Ankyrin repeat-containing protein YAR1 (YAR1), Saccharomyces cerevisiae [P46683]

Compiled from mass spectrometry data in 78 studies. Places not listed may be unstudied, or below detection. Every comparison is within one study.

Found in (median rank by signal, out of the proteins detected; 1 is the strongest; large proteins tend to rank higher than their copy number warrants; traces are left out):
- colonies | #330 of 2500 (1 study)
- cultured cells | #790 of 3200 (73 studies, middle half 570 to 1100)
- meiotic cells | #1100 of 2600 (1 study)

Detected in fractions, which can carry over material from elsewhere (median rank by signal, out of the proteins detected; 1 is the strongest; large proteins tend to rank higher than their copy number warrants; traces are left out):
- cultured cells, cytosol | #370 of 2600 (1 study)
- cultured cells, soluble fraction | #550 of 2700 (2 studies, 340 to 750)
- cultured cells, 24,000 g pellet | #780 of 3400 (1 study)
- cultured cells, 78,000 g pellet | #780 of 2800 (1 study)
- cultured cells, 12,000 g pellet | #920 of 3600 (1 study)

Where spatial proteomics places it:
- cytosol | yeast cells

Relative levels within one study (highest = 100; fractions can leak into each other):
- fractions of cultured cells: whole 100, crude membranes 29, ER membranes, Rtn1 immunoisolation 11, carbonate-washed membranes 5
- fractions of cultured cells: cytosol 100, 24,000 g pellet 35, 3,000 g pellet 30, 12,000 g pellet 30, down to 6,000 g pellet 25

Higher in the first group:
- 42 °C for 60 min vs 25 °C, Hsf1-depleted Msn2/4-deleted cells — Saccharomyces cerevisiae cells — 2.4× (n=3)
- Hsf1 depletion with Msn2/Msn4 deletion vs wild type, at 37 °C for 60 min — Saccharomyces cerevisiae cells — 2.7× (n=3)
- Hsf1 depletion with Msn2/Msn4 deletion vs wild type, at 42 °C for 60 min — Saccharomyces cerevisiae cells — 2.7× (n=3)
- desiccated and rehydrated soluble fraction vs total lysate — clarified lysate of Saccharomyces cerevisiae BY4742 cells from log-phase culture — 1.6× (n=3)
- 37 °C vs 23 °C in wild type — mitochondria isolated from Saccharomyces cerevisiae YPH499 cells — 2.2× (n=4)

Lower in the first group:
- 37 °C for 60 min vs 25 °C, wild type — Saccharomyces cerevisiae cells — 2.8× (n=3)

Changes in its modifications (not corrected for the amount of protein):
- T161 phosphorylation (P46683): 8 days of starvation vs exponential growth, both untreated — Saccharomyces cerevisiae cells grown in SD medium — quantified only in day 8 untreated (n=3)
- T161 phosphorylation (P46683): heat shock vs exponential growth, both untreated — Saccharomyces cerevisiae cells grown in SD medium — quantified only in heat shock untreated (n=3)